Proteome of human NGN2-induced neurons seven days after induction (rows 1–253 of 7613)

Human iPSCs carrying a doxycycline-inducible neurogenin-2 (NGN2) transgene were switched to a neural induction medium with doxycycline, then on day 3 replated onto poly-L-ornithine and laminin in BrainPhys medium with B-27, BDNF and NT-3. NGN2 is a proneural transcription factor whose forced expression drives stem cells directly toward excitatory neurons. Whole cells were collected one week after induction and measured by label-free mass spectrometry.

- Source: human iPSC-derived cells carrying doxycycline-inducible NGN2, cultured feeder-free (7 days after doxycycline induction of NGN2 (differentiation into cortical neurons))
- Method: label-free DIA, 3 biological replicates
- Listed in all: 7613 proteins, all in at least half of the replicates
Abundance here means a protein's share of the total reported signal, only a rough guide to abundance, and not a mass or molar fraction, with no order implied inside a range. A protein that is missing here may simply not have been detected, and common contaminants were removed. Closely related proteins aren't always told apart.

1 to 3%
ACTG1 (Actin, cytoplasmic 2) [P63261]; EEF1A1 (Elongation factor 1-alpha 1) [P68104]; H2AC18 (Histone H2A type 2-A) [Q6FI13]; H2BC21 (Histone H2B type 2-E) [Q16778]; H4C1 (Histone H4) [P62805]; TUBB4B (Tubulin beta-4B chain) [P68371].

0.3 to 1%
ANXA5 (Annexin A5) [P08758]; ATP5F1A (ATP synthase F(1) complex subunit alpha, mitochondrial) [P25705]; CRMP1 (Dihydropyrimidinase-related protein 1) [Q14194]; EIF4A2 (Eukaryotic initiation factor 4A-II) [Q14240]; FSCN1 (Fascin) [Q16658]; GAPDH (Glyceraldehyde-3-phosphate dehydrogenase) [P04406]; H1-4 (Histone H1.4) [P10412]; H2BC18/H2BC9 (Histone H2B type 2-F) [Q5QNW6]; HNRNPA2B1 (Heterogeneous nuclear ribonucleoproteins A2/B1) [P22626]; HNRNPK (Heterogeneous nuclear ribonucleoprotein K) [P61978]; HSP90AA1 (Heat shock protein HSP 90-alpha) [P07900]; HSP90AB1 (Heat shock protein HSP 90-beta) [P08238]; HSP90B1 (Endoplasmin) [P14625]; HSPA5 (Endoplasmic reticulum chaperone BiP) [P11021]; HSPE1 (10 kDa heat shock protein, mitochondrial) [P61604]; INA (Alpha-internexin) [Q16352]; MAP1B (Microtubule-associated protein 1B) [P46821]; NEFL (Neurofilament light polypeptide) [P07196]; NEFM (Neurofilament medium polypeptide) [P07197]; PKM (Pyruvate kinase PKM) [P14618]; PPIA (Peptidyl-prolyl cis-trans isomerase A) [P62937].
PRDX1 (Peroxiredoxin-1) [Q06830]; SLC25A6 (ADP/ATP translocase 3) [P12236]; TUBA1A (Tubulin alpha-1A chain) [Q71U36]; TUBB (Tubulin beta chain) [P07437]; TUBB2A (Tubulin beta-2A chain) [Q13885]; TUBB2B (Tubulin beta-2B chain) [Q9BVA1]; TUBB6 (Tubulin beta-6 chain) [Q9BUF5]; UCHL1 (Ubiquitin carboxyl-terminal hydrolase isozyme L1) [P09936]; VIM (Vimentin) [P08670]; YWHAE (14-3-3 protein epsilon) [P62258].

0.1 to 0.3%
ACTBL2 (Beta-actin-like protein 2) [Q562R1]; AHCY (Adenosylhomocysteinase) [P23526]; ALDOA (Fructose-bisphosphate aldolase A) [P04075]; ANXA2 (Annexin A2) [P07355]; ATP5F1B (ATP synthase F(1) complex subunit beta, mitochondrial) [P06576]; ATP5F1C (ATP synthase F(1) complex subunit gamma, mitochondrial) [P36542]; CANX (Calnexin) [P27824]; CCT2 (T-complex protein 1 subunit beta) [P78371]; CCT3 (T-complex protein 1 subunit gamma) [P49368]; CCT4 (T-complex protein 1 subunit delta) [P50991]; CCT8 (T-complex protein 1 subunit theta) [P50990]; CFL1 (Cofilin-1) [P23528]; CKB (Creatine kinase B-type) [P12277]; CLIC1 (Chloride intracellular channel protein 1) [O00299]; CLTC (Clathrin heavy chain 1) [Q00610]; CNDP2 (Cytosolic non-specific dipeptidase) [Q96KP4]; CRABP1 (Cellular retinoic acid-binding protein 1) [P29762]; CTSD (Cathepsin D) [P07339]; DDX39B (Spliceosome RNA helicase DDX39B) [Q13838]; DDX5 (Probable ATP-dependent RNA helicase DDX5) [P17844]; DHX9 (ATP-dependent RNA helicase A) [Q08211]; DPYSL2 (Dihydropyrimidinase-related protein 2) [Q16555].
DPYSL3 (Dihydropyrimidinase-related protein 3) [Q14195]; DYNC1H1 (Cytoplasmic dynein 1 heavy chain 1) [Q14204]; EEF1G (Elongation factor 1-gamma) [P26641]; EEF2 (Elongation factor 2) [P13639]; EFTUD2 (116 kDa U5 small nuclear ribonucleoprotein component) [Q15029]; EIF5A (Eukaryotic translation initiation factor 5A-1) [P63241]; FASN (Fatty acid synthase) [P49327]; FBL (rRNA 2'-O-methyltransferase fibrillarin) [P22087]; GDI2 (Rab GDP dissociation inhibitor beta) [P50395]; GNB1 (Guanine nucleotide-binding protein G(I)/G(S)/G(T) subunit beta-1) [P62873]; GNB2 (Guanine nucleotide-binding protein G(I)/G(S)/G(T) subunit beta-2) [P62879]; GOT2 (Aspartate aminotransferase, mitochondrial) [P00505]; GSTP1 (Glutathione S-transferase P) [P09211]; H1-5 (Histone H1.5) [P16401]; H2AZ1/H2AZ2 (Histone H2A.Z) [P0C0S5]; HK1 (Hexokinase-1) [P19367]; HNRNPA1 (Heterogeneous nuclear ribonucleoprotein A1) [P09651]; HNRNPA3 (Heterogeneous nuclear ribonucleoprotein A3) [P51991]; HNRNPC (Heterogeneous nuclear ribonucleoproteins C1/C2) [P07910]; HNRNPD (Heterogeneous nuclear ribonucleoprotein D0) [Q14103]; HNRNPH1 (Heterogeneous nuclear ribonucleoprotein H) [P31943]; HNRNPU (Heterogeneous nuclear ribonucleoprotein U) [Q00839].
HSPA1A/HSPA1B (Heat shock 70 kDa protein 1A) [P0DMV8]; HSPA4 (Heat shock 70 kDa protein 4) [P34932]; HSPA8 (Heat shock cognate 71 kDa protein) [P11142]; HSPD1 (60 kDa heat shock protein, mitochondrial) [P10809]; KIF5C (Kinesin heavy chain isoform 5C) [O60282]; LDHA (L-lactate dehydrogenase A chain) [P00338]; LDHB (L-lactate dehydrogenase B chain) [P07195]; LRPPRC (Leucine-rich PPR motif-containing protein, mitochondrial) [P42704]; MACROH2A1 (Core histone macro-H2A.1) [O75367]; MAGEA4 (Melanoma-associated antigen 4) [P43358]; MAP2 (Microtubule-associated protein 2) [P11137]; MDH1 (Malate dehydrogenase, cytoplasmic) [P40925]; MDH2 (Malate dehydrogenase, mitochondrial) [P40926]; MIF (Macrophage migration inhibitory factor) [P14174]; NCAM1 (Neural cell adhesion molecule 1) [P13591]; NCL (Nucleolin) [P19338]; NONO (Non-POU domain-containing octamer-binding protein) [Q15233]; NPM1 (Nucleophosmin) [P06748]; PABPC1 (Polyadenylate-binding protein 1) [P11940]; PAFAH1B3 (Platelet-activating factor acetylhydrolase IB subunit alpha1) [Q15102]; PCBP1 (Poly(rC)-binding protein 1) [Q15365]; PCBP2 (Poly(rC)-binding protein 2) [Q15366].
PDIA3 (Protein disulfide-isomerase A3) [P30101]; PFN1 (Profilin-1) [P07737]; PGAM1 (Phosphoglycerate mutase 1) [P18669]; PGD (6-phosphogluconate dehydrogenase, decarboxylating) [P52209]; PGK1 (Phosphoglycerate kinase 1) [P00558]; PHB1 (Prohibitin 1) [P35232]; PHB2 (Prohibitin-2) [Q99623]; PHGDH (D-3-phosphoglycerate dehydrogenase) [O43175]; PLD3 (5'-3' exonuclease PLD3) [Q8IV08]; POTEI (POTE ankyrin domain family member I) [P0CG38]; PPIB (Peptidyl-prolyl cis-trans isomerase B) [P23284]; PRDX2 (Peroxiredoxin-2) [P32119]; PRDX5 (Peroxiredoxin-5, mitochondrial) [P30044]; PRDX6 (Peroxiredoxin-6) [P30041]; PRKDC (DNA-dependent protein kinase catalytic subunit) [P78527]; PRPH (Peripherin) [P41219]; PSAP (Prosaposin) [P07602]; PTGES3 (Prostaglandin E synthase 3) [Q15185]; PTMS (Parathymosin) [P20962]; RAB6A (Ras-related protein Rab-6A) [P20340]; RAB7A (Ras-related protein Rab-7a) [P51149]; RACK1 (Small ribosomal subunit protein RACK1) [P63244].
RALY (RNA-binding protein Raly) [Q9UKM9]; RAN (GTP-binding nuclear protein Ran) [P62826]; RDX (Radixin) [P35241]; RPL13 (Large ribosomal subunit protein eL13) [P26373]; RPL17 (Large ribosomal subunit protein uL22) [P18621]; RPL18 (Large ribosomal subunit protein eL18) [Q07020]; RPL27 (Large ribosomal subunit protein eL27) [P61353]; RPL27A (Large ribosomal subunit protein uL15) [P46776]; RPL4 (Large ribosomal subunit protein uL4) [P36578]; RPL6 (Large ribosomal subunit protein eL6) [Q02878]; RPL7 (Large ribosomal subunit protein uL30) [P18124]; RPL7A (Large ribosomal subunit protein eL8) [P62424]; RPL8 (Large ribosomal subunit protein uL2) [P62917]; RPS13 (Small ribosomal subunit protein uS15) [P62277]; RPS16 (Small ribosomal subunit protein uS9) [P62249]; RPS18 (Small ribosomal subunit protein uS13) [P62269]; RPS25 (Small ribosomal subunit protein eS25) [P62851]; RPS27A (Ubiquitin-ribosomal protein eS31 fusion protein) [P62979]; RPS3 (Small ribosomal subunit protein uS3) [P23396]; RPS3A (Small ribosomal subunit protein eS1) [P61247]; RPS4X (Small ribosomal subunit protein eS4, X isoform) [P62701]; RPS9 (Small ribosomal subunit protein uS4) [P46781].
RTN4 (Reticulon-4) [Q9NQC3]; SARS1 (Serine--tRNA ligase, cytoplasmic) [P49591]; SET (Protein SET) [Q01105]; SFPQ (Splicing factor, proline- and glutamine-rich) [P23246]; SHMT2 (Serine hydroxymethyltransferase, mitochondrial) [P34897]; SRSF1 (Serine/arginine-rich splicing factor 1) [Q07955]; SRSF2 (Serine/arginine-rich splicing factor 2) [Q01130]; SRSF3 (Serine/arginine-rich splicing factor 3) [P84103]; SRSF6 (Serine/arginine-rich splicing factor 6) [Q13247]; SRSF7 (Serine/arginine-rich splicing factor 7) [Q16629]; STIP1 (Stress-induced-phosphoprotein 1) [P31948]; STMN2 (Stathmin-2) [Q93045]; SYT1 (Synaptotagmin-1) [P21579]; TCP1 (T-complex protein 1 subunit alpha) [P17987]; TKT (Transketolase) [P29401]; TPI1 (Triosephosphate isomerase) [P60174]; TPM2 (Tropomyosin beta chain) [P07951]; TUBB3 (Tubulin beta-3 chain) [Q13509]; TUFM (Elongation factor Tu, mitochondrial) [P49411]; TXN (Thioredoxin) [P10599]; UBA1 (Ubiquitin-like modifier-activating enzyme 1) [P22314]; UBE2N (Ubiquitin-conjugating enzyme E2 N) [P61088].
VCP (Transitional endoplasmic reticulum ATPase) [P55072]; VDAC1 (Non-selective voltage-gated ion channel VDAC1) [P21796]; VDAC2 (Non-selective voltage-gated ion channel VDAC2) [P45880]; XRCC5 (X-ray repair cross-complementing protein 5) [P13010]; YWHAB (14-3-3 protein beta/alpha) [P31946]; YWHAG (14-3-3 protein gamma) [P61981]; YWHAQ (14-3-3 protein theta) [P27348]; YWHAZ (14-3-3 protein zeta/delta) [P63104].

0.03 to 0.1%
ACO2 (Aconitate hydratase, mitochondrial) [Q99798]; ACTR1B (Beta-centractin) [P42025]; ANP32A (Acidic leucine-rich nuclear phosphoprotein 32 family member A) [P39687]; ANXA6 (Annexin A6) [P08133]; ARF1 (ADP-ribosylation factor 1) [P84077]; ARPC4 (Actin-related protein 2/3 complex subunit 4) [P59998]; ATP1A3 (Sodium/potassium-transporting ATPase subunit alpha-3) [P13637]; ATP5PB (ATP synthase peripheral stalk subunit b, mitochondrial) [P24539]; ATP5PD (ATP synthase peripheral stalk subunit d, mitochondrial) [O75947]; ATP5PO (ATP synthase peripheral stalk subunit OSCP, mitochondrial) [P48047]; CALR (Calreticulin) [P27797]; CASP3 (Caspase-3) [P42574]; CCT6A (T-complex protein 1 subunit zeta) [P40227]; CCT7 (T-complex protein 1 subunit eta) [Q99832]; CLTA (Clathrin light chain A) [P09496]; COX4I1 (Cytochrome c oxidase subunit 4 isoform 1, mitochondrial) [P13073].
CRABP2 (Cellular retinoic acid-binding protein 2) [P29373]; DBN1 (Drebrin) [Q16643]; DDOST (Dolichyl-diphosphooligosaccharide--protein glycosyltransferase 48 kDa subunit) [P39656]; DDX3Y (ATP-dependent RNA helicase DDX3Y) [O15523]; DLST (Dihydrolipoyllysine-residue succinyltransferase component of 2-oxoglutarate dehydrogenase complex, mitochondrial) [P36957]; ETFA (Electron transfer flavoprotein subunit alpha, mitochondrial) [P13804]; EZR (Ezrin) [P15311]; FLNC (Filamin-C) [Q14315]; GANAB (Neutral alpha-glucosidase AB) [Q14697]; GNAS (Guanine nucleotide-binding protein G(s) subunit alpha isoforms XLas) [Q5JWF2]; H1-10 (Histone H1.10) [Q92522]; H3-3A (Histone H3.3) [P84243]; HNRNPH3 (Heterogeneous nuclear ribonucleoprotein H3) [P31942]; HNRNPL (Heterogeneous nuclear ribonucleoprotein L) [P14866]; HNRNPM (Heterogeneous nuclear ribonucleoprotein M) [P52272]; HNRNPUL2 (Heterogeneous nuclear ribonucleoprotein U-like protein 2) [Q1KMD3].
IDH1 (Isocitrate dehydrogenase [NADP] cytoplasmic) [O75874]; IDH2 (Isocitrate dehydrogenase [NADP], mitochondrial) [P48735]; IGF2BP1 (Insulin-like growth factor 2 mRNA-binding protein 1) [Q9NZI8]; ILF2 (Interleukin enhancer-binding factor 2) [Q12905]; KHSRP (Far upstream element-binding protein 2) [Q92945]; KPNB1 (Importin subunit beta-1) [Q14974]; KRT18 (Keratin, type I cytoskeletal 18) [P05783]; KRT8 (Keratin, type II cytoskeletal 8) [P05787]; LIN28A (Protein lin-28 homolog A) [Q9H9Z2]; LMNB1 (Lamin-B1) [P20700]; MAP1LC3B2/MAP1LC3B (Microtubule-associated protein 1 light chain 3 beta 2) [A6NCE7]; MYH10 (Myosin-10) [P35580]; NSF (Vesicle-fusing ATPase) [P46459]; P4HB (Protein disulfide-isomerase) [P07237]; PDIA4 (Protein disulfide-isomerase A4) [P13667]; PEBP1 (Phosphatidylethanolamine-binding protein 1) [P30086].
PFN2 (Profilin-2) [P35080]; PRKCSH (Glucosidase 2 subunit beta) [P14314]; PSMA7 (Proteasome subunit alpha type-7) [O14818]; PSMB6 (Proteasome subunit beta type-6) [P28072]; RAB11A (Ras-related protein Rab-11A) [P62491]; RAB5A (Ras-related protein Rab-5A) [P20339]; RAP1B (Ras-related protein Rap-1b) [P61224]; RBP1 (Retinol-binding protein 1) [P09455]; RPL10 (Large ribosomal subunit protein uL16) [P27635]; RPL10A (Large ribosomal subunit protein uL1) [P62906]; RPL14 (Large ribosomal subunit protein eL14) [P50914]; RPL15 (Large ribosomal subunit protein eL15) [P61313]; RPL24 (Large ribosomal subunit protein eL24) [P83731]; RPL31 (Large ribosomal subunit protein eL31) [P62899]; RPL36 (Large ribosomal subunit protein eL36) [Q9Y3U8]; RPS10 (Small ribosomal subunit protein eS10) [P46783].
RPS12 (Small ribosomal subunit protein eS12) [P25398]; RPS2 (Small ribosomal subunit protein uS5) [P15880]; RPS20 (Small ribosomal subunit protein uS10) [P60866]; RPSA2 (Small ribosomal subunit protein uS2B) [A0A8I5KQE6]; SLC25A3 (Solute carrier family 25 member 3) [Q00325]; SRP9 (Signal recognition particle 9 kDa protein) [P49458]; SYNCRIP (Heterogeneous nuclear ribonucleoprotein Q) [O60506]; TAF15 (TATA-binding protein-associated factor 2N) [Q92804]; TUBA4A (Tubulin alpha-4A chain) [P68366]; UBE2V1 (Ubiquitin-conjugating enzyme E2 variant 1) [Q13404]; XRCC6 (X-ray repair cross-complementing protein 6) [P12956]; YWHAH (14-3-3 protein eta) [Q04917].

Neuronal cytoskeletal proteins are prominent: neurofilament light and medium chains, alpha-internexin, several beta-tubulins, MAP1B, and the axon-guidance proteins CRMP1 and DPYSL2, alongside UCHL1 and creatine kinase B. Vimentin is still readily measured, consistent with young neurons or residual non-neuronal cells in the culture.